5579025 (methylcrotonoyl-CoA carboxylase) in Aedes aegypti

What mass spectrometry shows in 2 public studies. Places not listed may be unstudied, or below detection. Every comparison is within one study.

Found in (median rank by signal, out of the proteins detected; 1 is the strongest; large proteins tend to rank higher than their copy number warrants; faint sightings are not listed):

larva — #410 of 860 (1 study)
testis (Aedes aegypti with Wolbachia pipientis) — #860 of 2400 (1 study)

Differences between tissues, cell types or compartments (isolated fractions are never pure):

Aedes aegypti; early embryo vs testis: quantified only in testis (n=3)